# Pus1, Pseudouridine synthase 1, isoform B, Drosophila melanogaster [E1JIR1]

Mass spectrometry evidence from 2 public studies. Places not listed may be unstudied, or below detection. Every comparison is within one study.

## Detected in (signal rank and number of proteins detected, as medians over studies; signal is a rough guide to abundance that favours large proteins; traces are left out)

• larva — rank 3400 of 5000 (1 study)
• prepupa — rank 4000 of 6900 (1 study)

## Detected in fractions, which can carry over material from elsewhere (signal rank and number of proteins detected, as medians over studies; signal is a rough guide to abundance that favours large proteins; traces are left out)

• L2-4 cells, chromatin — rank 680 of 3400 (1 study)